== Proteome of HpHbR-knockout Trypanosoma brucei brucei bloodstream forms isolated from C57BL/6 mice (1 to 204 of 5309) ==

Bloodstream-form Trypanosoma brucei brucei cannot make haem and obtains it from host haemoglobin, classically by taking up haptoglobin–haemoglobin complexes through the haptoglobin–haemoglobin receptor (HpHbR) in the flagellar pocket. This study challenges that account: haptoglobin proved dispensable for haemoglobin uptake, and parasites lacking HpHbR still internalised haemoglobin, pointing to alternative uptake routes. Here parasites lacking HpHbR were used to infect ordinary C57BL/6 (Black) mice, then purified from the blood and analysed as whole-cell pellets. The protein database combined trypanosome and mouse sequences, so host proteins carried over or taken up by the parasites can also be identified.

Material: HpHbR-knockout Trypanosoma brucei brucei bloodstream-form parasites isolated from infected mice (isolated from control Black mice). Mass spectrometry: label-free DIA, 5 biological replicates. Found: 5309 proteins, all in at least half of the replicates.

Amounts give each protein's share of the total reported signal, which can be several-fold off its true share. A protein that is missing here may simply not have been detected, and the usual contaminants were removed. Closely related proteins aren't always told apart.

1. Tb11.v5.0469 (beta tubulin, putative) from Trypanosoma brucei — 55000 ppm
2. Tb927.1.2340 (alpha tubulin) from Trypanosoma brucei — 29000 ppm
3. Tb927.6.4280 (glyceraldehyde 3-phosphate dehydrogenase, glycosomal) — 15000 ppm
4. Tb927.7.2820 (histone H2A, putative) — 12000 ppm
5. Tb11.v5.1035 (heat shock protein 70 (hsp70), putative) — 11000 ppm
6. Tb927.10.10445 (Core histone H2A/H2B/H3/H4, putative) — 10000 ppm
7. Tb927.5.4170 (histone H4, putative) — 10000 ppm
8. Tb927.11.7460 (luminal binding protein 1 (BiP), putative) — 9100 ppm
9. Tb927.10.6400 (chaperonin HSP60, mitochondrial precursor) — 9100 ppm
10. Tb927.9.12570 (glycerol kinase, glycosomal) — 9000 ppm
11. Tb11.v5.1059 (40S ribosomal protein S4, putative) — 9000 ppm
12. Tb927.10.4560 (elongation factor 2) — 8700 ppm
13. Tb11.v5.0531 (fructose-bisphosphate aldolase, glycosomal, putative) — 8100 ppm
14. Tb927.10.14140 (pyruvate kinase 1) — 7900 ppm
15. Tb11.v5.1046 (elongation factor 1-alpha, putative) — 7300 ppm
16. Tb927.8.3530 (glycerol-3-phosphate dehydrogenase) — 7300 ppm
17. Tb11.v5.0636 (C-terminal motor kinesin, putative) — 7200 ppm
18. Tb927.2.2670 (histone H4 variant) — 6700 ppm
19. Tb927.1.2430 (histone H3, putative) — 6600 ppm
20. Tb11.v5.0650 (enolase, putative) — 6600 ppm
21. Tb11.v5.0543 (Heat shock protein 83, putative) — 6500 ppm
22. Tb927.10.2010 (hexokinase) — 6400 ppm
23. Tb927.9.6210 (arginine kinase) — 5600 ppm
24. Tb927.3.3270 (ATP-dependent 6-phosphofructokinase, glycosomal) — 5500 ppm
25. Tb11.v5.1055 (73 kDa paraflagellar rod protein, putative) — 5500 ppm
26. Tb927.7.1320 (10 kDa heat shock protein, putative) — 5400 ppm
27. Tb11.v5.0668 (protein disulfide isomerase) — 5000 ppm
28. Tb927.4.1300 (Cytoskeleton-associated protein 42 kDa) — 4900 ppm
29. Tb11.v5.0243 (40S ribosomal protein S18, putative) — 4900 ppm
30. Tb927.10.10360 (Microtubule-associated repetitive protein) — 4800 ppm
31. Tb11.v5.0537 (polyubiquitin, putative) — 4600 ppm
32. Tb927.11.5520 (triosephosphate isomerase) — 4500 ppm
33. Tb927.9.13785 (kinetoplastid membrane protein 11-5) — 4100 ppm
34. Tb927.10.12710 (heat shock protein 110, putative) — 3700 ppm
35. Tb11.v5.0538 (69 kDa paraflagellar rod protein, putative) — 3600 ppm
36. Tb927.9.10230 (Co-chaperone protein P23) — 3600 ppm
37. Tb927.6.4140 (paraflagellar rod component, putative) — 3600 ppm
38. Tb927.9.3990 (ribosomal protein S7, putative) — 3500 ppm
39. Tb11.v5.0501 (40S ribosomal protein S3A, putative) — 3500 ppm
40. Tb927.2.470 (retrotransposon hot spot protein 4 (RHS4), putative) — 3500 ppm
41. Tb927.3.3760 (tryparedoxin 1b, putative) — 3400 ppm
42. Tb927.4.5010 (calreticulin, putative) — 3400 ppm
43. Tb927.10.11540 (40S ribosomal protein S3, putative) — 3300 ppm
44. Tb927.6.3740 (heat shock 70 kDa protein, mitochondrial precursor, putative) — 3200 ppm
45. Tb927.11.13020 (calmodulin) — 3100 ppm
46. Tb927.8.5460 (Flagellar calcium-binding 44 kDa protein) — 3100 ppm
47. Tb927.10.5610 (40S ribosomal protein S9, putative) — 3000 ppm
48. Tb927.3.3450 (ADP-ribosylation factor-like protein 3, putative) — 3000 ppm
49. Tb927.3.5050 (60S ribosomal protein L4) — 2800 ppm
50. Tb927.11.6870 (14-3-3 protein 2) — 2800 ppm
51. Tb927.10.16100 (FK506-binding protein (FKBP)-type peptidyl-prolyl isomerase, putative) — 2700 ppm
52. Tb927.9.10770 (polyadenylate-binding protein 2) — 2700 ppm
53. Tb927.8.8330 (calpain, putative) — 2700 ppm
54. Tb927.7.1730 (60S ribosomal protein L7, putative) — 2700 ppm
55. Tb927.11.13190 (elongation factor 1 gamma, putative) — 2700 ppm
56. Tb927.10.3660 (aspartate aminotransferase) — 2700 ppm
57. Tb927.1.3830 (glucose-6-phosphate isomerase, glycosomal) — 2700 ppm
58. Tb11.v5.0713 (Retrotransposon hot spot protein 6 (RHS6), putative) — 2600 ppm
59. Tb927.1.3180 (40S ribosomal protein S11, putative) from Trypanosoma brucei — 2600 ppm
60. Tb927.10.7090 (Alternative oxidase, mitochondrial) — 2600 ppm
61. Tb927.8.1330 (60S ribosomal protein L7a, putative) — 2600 ppm
62. Tb927.11.16130 (nucleoside diphosphate kinase) — 2500 ppm
63. Tb927.6.5120 (60S acidic ribosomal protein P2, putative) — 2500 ppm
64. Tb927.11.17000 (AIR9-like protein) — 2500 ppm
65. Tb927.11.9530 (14-3-3 protein 1) — 2500 ppm
66. Tb11.v5.0435 (adenylosuccinate synthetase, putative) — 2400 ppm
67. Tb927.2.5160 (Chaperone protein DnaJ 2) — 2400 ppm
68. Tb927.10.5810 (The ARF-like 2 binding protein BART, putative) — 2400 ppm
69. Tb927.10.2840 (ribosomal protein S25, putative) — 2400 ppm
70. Tb927.9.8070 (QM-like protein, 60S ribosomal protein L10, putative) — 2400 ppm
71. Tb927.10.15120 (40S ribosomal protein S13, putative) — 2400 ppm
72. Tb927.10.6050 (clathrin heavy chain) — 2400 ppm
73. Tb927.10.11390 (60S ribosomal protein L6, putative) — 2300 ppm
74. Tb927.9.15110 (60S ribosomal protein L5, putative) — 2300 ppm
75. Tb927.10.3840 (60S ribosomal protein L18a, putative) — 2300 ppm
76. Tb927.6.720 (40S ribosomal protein L14, putative) — 2300 ppm
77. Tb927.3.1120 (GTP-binding nuclear protein rtb2, putative) — 2200 ppm
78. Tb927.2.4230 (NUP-1 protein, putative) — 2200 ppm
79. Tb927.9.11380 (60S ribosomal protein L23, putative) — 2200 ppm
80. Tb927.11.13500 — 2100 ppm
81. Tb927.4.2450 (protein disulfide isomerase 1) — 2100 ppm
82. Tb927.4.2180 (60S ribosomal protein L35a, putative) — 2100 ppm
83. Tb927.8.6660 (paraflagellar rod component, putative) — 2000 ppm
84. Tb11.v5.0160 (cyclophilin-type peptidyl-prolyl cis-trans isomerase, putative) — 2000 ppm
85. Tb927.11.15880 (60S ribosomal protein L27, putative) — 2000 ppm
86. Tb927.11.10790 (40S ribosomal protein SA, putative) — 2000 ppm
87. Tb927.11.11520 (peroxisomal biogenesis factor 11) — 2000 ppm
88. Tb927.11.16280 (60S ribosomal protein L8, putative) — 2000 ppm
89. Tb927.9.4680 (Eukaryotic initiation factor 4A-1) — 2000 ppm
90. Tb11.v5.0414 (ATP-dependent DEAD/H RNA helicase, putative) — 2000 ppm
91. Tb927.3.3310 (60S ribosomal protein L13, putative) — 1900 ppm
92. Tb927.3.3580 (heat shock protein 90, putative) — 1900 ppm
93. Tb927.7.1040 (40S ribosomal protein S16, putative) — 1900 ppm
94. Tb927.9.5040 (cAMP-specific phosphodiesterase) — 1900 ppm
95. Tb927.7.3550 (cytoskeleton associated protein, putative) — 1900 ppm
96. Tb927.2.4590 (branched-chain amino acid aminotransferase, putative) — 1800 ppm
97. Tb927.10.3990 — 1800 ppm
98. Tb927.9.5770 (tryparedoxin peroxidase) — 1800 ppm
99. Tb927.9.11580 (Gim5A protein, glycosomal membrane protein) — 1800 ppm
100. Tb927.4.2740 (p25-alpha, putative) — 1800 ppm
101. Tb927.10.15760 (Cytoskeleton-associated protein 36 kDa) — 1800 ppm
102. Tb927.9.6250 (arginine kinase) — 1800 ppm
103. Tb927.9.2470 (nucleolar protein) — 1700 ppm
104. Tb927.7.4060 (cysteine peptidase, Clan CA, family C2, putative, calpain-like cysteine peptidase, putative) — 1700 ppm
105. Prdx1 (Peroxiredoxin-1) from Mus musculus — 1700 ppm
106. Tb927.10.12820 (hypothetical protein, conserved) — 1700 ppm
107. Tb927.10.1100 (60S ribosomal protein L9, putative) — 1700 ppm
108. Tb927.8.1990 (peroxidoxin) — 1600 ppm
109. Tb927.1.700 (phosphoglycerate kinase) — 1600 ppm
110. Tb927.11.4460 (ALBA-Domain Protein) — 1600 ppm
111. Tb11.v5.0516 (glyceraldehyde 3-phosphate dehydrogenase, cytosolic, putative) — 1600 ppm
112. Tb927.4.3550 (60S ribosomal protein L13a, putative) — 1600 ppm
113. Tb927.4.2040 (DNA/RNA-binding protein Alba 3) — 1600 ppm
114. Tb927.3.4080 (Pyruvate transporter, putative) — 1600 ppm
115. Tb927.11.880 (cyclophilin a) — 1600 ppm
116. Tb927.11.1090 (calpain-like protein, putative) — 1600 ppm
117. Tb927.2.1080 (retrotransposon hot spot protein 5 (RHS5), putative) — 1500 ppm
118. Tb927.5.2940 (stress-induced protein sti1, putative) — 1500 ppm
119. Tb927.2.4710 (RNA-binding protein, putative) — 1500 ppm
120. Tb927.9.13655 (ADP-ribosylation factor, putative) — 1500 ppm
121. Tb927.4.1790 (ribosomal protein L3, putative) — 1500 ppm
122. Tb927.9.2020 (60S ribosomal protein L38, putative) — 1400 ppm
123. Tb927.7.2190 (translocon-associated protein (TRAP), alpha subunit, putative) — 1400 ppm
124. Tb927.8.4430 (uridine phosphorylase) — 1400 ppm
125. Tb927.5.1460 (Possible lysine decarboxylase, putative) — 1400 ppm
126. Tb927.8.6390 (acyl-protein thioesterase-like) — 1400 ppm
127. Tb927.9.8740 (Double RNA binding domain protein 3) — 1400 ppm
128. Tb927.10.10140 (paraflagellar rod component, putative) — 1400 ppm
129. Tb927.11.8970 (ribose 5-phosphate isomerase, putative) — 1400 ppm
130. Tb927.11.7560 (Component of motile flagella 15) — 1300 ppm
131. Tb927.1.3950 (alanine aminotransferase) from Trypanosoma brucei — 1300 ppm
132. Tb927.2.450 (retrotransposon hot spot protein 4 (RHS4), putative) — 1300 ppm
133. Tb927.11.1900 (T-complex protein 1, beta subunit, putative) — 1300 ppm
134. Tb927.11.14020 (nuclear RNA binding domain 2) — 1300 ppm
135. Tb927.11.2650 (heat shock protein 84, putative) — 1300 ppm
136. Tb927.11.14090 (Double RNA binding domain protein 18) — 1300 ppm
137. Tb927.10.7930 (2,3-bisphosphoglycerate-independent phosphoglycerate mutase) — 1300 ppm
138. Tb927.10.14600 (40S ribosomal protein S2, putative) — 1300 ppm
139. Tb927.9.13990 (RNA-binding protein, putative) — 1300 ppm
140. Tb927.1.4310 (Flagellum attachment zone protein 2) from Trypanosoma brucei — 1300 ppm
141. Tb927.10.16120 (inosine-5'-monophosphate dehydrogenase) — 1200 ppm
142. Tb927.11.16760 (T-complex protein 1, alpha subunit, putative) — 1200 ppm
143. Tb927.6.3840 (reticulon domain protein) — 1200 ppm
144. Tf (Serotransferrin) from Mus musculus — 1200 ppm
145. Tb927.9.15360 (40S ribosomal protein S6, putative) — 1200 ppm
146. Tb927.4.2070 (antigenic protein, putative) — 1200 ppm
147. Tb927.10.14580 (60S ribosomal protein L17, putative) — 1200 ppm
148. Tb927.9.7590 (60S ribosomal protein L11, putative) — 1200 ppm
149. Tb927.7.1300 (protein disulfide isomerase, putative) — 1200 ppm
150. Tb927.10.5840 (translation elongation factor 1-beta, putative) — 1200 ppm
151. Tb927.11.2610 (Cytoskeleton-associated protein 50 kDa) — 1200 ppm
152. Tb11.v5.0181 (60S ribosomal protein L19, putative) — 1200 ppm
153. Tb927.6.4840 (S-adenosylmethionine synthetase) — 1200 ppm
154. Tb927.10.9880 (60S ribosomal protein L18, putative) — 1100 ppm
155. Tb927.10.13500 (60S ribosomal protein L10a) — 1100 ppm
156. Tb927.2.2160 (paraflagellar rod component, putative) — 1100 ppm
157. Tb927.11.9590 (S-adenosylhomocysteine hydrolase, putative) — 1100 ppm
158. Tb927.4.2080 (Coiled-coil and C2 domain-containing protein) — 1100 ppm
159. Tb927.11.1430 (Component of motile flagella 2) — 1100 ppm
160. Tb927.8.3150 (T-complex protein 1, gamma subunit, putative) — 1100 ppm
161. Tb927.4.2530 (hypothetical protein, conserved) — 1100 ppm
162. Tb927.9.10310 (mitochondrial carrier protein 11) — 1100 ppm
163. Tb927.4.3570 (translation elongation factor 1-beta, putative) — 1100 ppm
164. Tb927.5.3400 (calcium pump, calcium-translocating P-type ATPase) — 1100 ppm
165. Muc4 (Mucin-4) from Mus musculus — 1100 ppm
166. Tb927.9.11470 (60S ribosomal protein L28, 60S ribosomal protein L27a, 60S ribosomal protein L29) — 1100 ppm
167. Tb927.9.8850 (actin A) — 1100 ppm
168. Tb927.8.2260 (Present in the outer mitochondrial membrane proteome 39-2) — 1000 ppm
169. Tb927.3.3490 (High mobility group protein TDP1) — 1000 ppm
170. Tb927.10.1400 (hypoxanthine-guanine phosphoribosyltransferase) — 1000 ppm
171. Tb927.6.4670 (MORN repeat-containing protein 1) — 1000 ppm
172. Tb927.10.8940 (flagellum targeting protein kharon1, putative) — 1000 ppm
173. Tb927.10.5770 (Valosin-containing protein) — 1000 ppm
174. Tb927.5.800 (casein kinase I, isoform 2) — 1000 ppm
175. Tb927.9.12650 (ubiquitin-activating enzyme E1, putative) — 1000 ppm
176. Tb11.v5.0489 (retrotransposon hot spot (RHS) protein, putative) — 1000 ppm
177. Tb927.11.11250 (cytosolic malate dehydrogenase) — 990 ppm
178. Tb927.11.11360 (receptor for activated C kinase 1) — 990 ppm
179. Tb927.6.4500 (conserved repeat domain containing protein, putative) — 980 ppm
180. Tb927.3.3560 (U-box domain containing protein, putative) — 980 ppm
181. Tb11.v5.0263 (PX domain containing protein, putative) — 970 ppm
182. Tb927.11.14880 (Paraflagellar Rod Proteome Component 9, putative) — 970 ppm
183. Tb927.10.9570 (paraflagellar rod component, putative) — 960 ppm
184. HSPA8 (Heat shock cognate 71 kDa protein) from Mus musculus — 960 ppm
185. Tb927.11.2050 (60S acidic ribosomal protein P0, putative) — 960 ppm
186. Tb927.9.9780 (peptidyl-prolyl cis-trans isomerase (cyclophilin- 40), putative, cyclophilin-40, putative) — 960 ppm
187. Tb927.10.14550 (ATP-dependent RNA helicase HEL67) — 950 ppm
188. Tb927.2.5980 (chaperone protein ClpB1, putative) — 950 ppm
189. Tb927.9.13380 (Autophagy-related protein 24) — 950 ppm
190. Tb927.10.12680 (60S ribosomal protein L34, putative) — 940 ppm
191. Tb927.11.5450 (malic enzyme) — 940 ppm
192. Tb927.10.8430 (40S ribosomal protein S12, putative) — 940 ppm
193. Tb927.10.1080 (40S ribosomal protein S23, putative) — 930 ppm
194. Tb927.11.11965 (cytoskeleton-associated protein, putative) — 920 ppm
195. Tb927.8.1870 (Golgi/lysosome glycoprotein 1) — 920 ppm
196. Tb927.6.1030 (cysteine peptidase, Clan CA, family C1, Cathepsin L-like) — 920 ppm
197. Tb927.3.5180 (ADF/Cofilin) — 920 ppm
198. Tb927.7.710 (heat shock 70 kDa protein, putative) — 910 ppm
199. Tb927.10.13980 (btb/poz domain containing protein, putative) — 910 ppm
200. MKT1 (Post-transcriptional regulator MKT1) from Trypanosoma brucei — 900 ppm
201. Tb927.10.14150 (EnigmRBP1) — 900 ppm
202. Tb927.11.13230 (VAMP-associated protein, putative) — 890 ppm
203. Tb927.7.6360 (histone H2A variant Z) — 890 ppm
204. Tb927.11.6140 (40S ribosomal protein S15A, putative) — 890 ppm

Tubulins and glycosomal glycolytic enzymes such as glyceraldehyde-3-phosphate dehydrogenase, glycerol kinase, aldolase, hexokinase and phosphofructokinase rank near the top. This fits bloodstream forms, which rely on glycolysis in glycosomes for ATP. Paraflagellar rod proteins and other flagellar components are also prominent.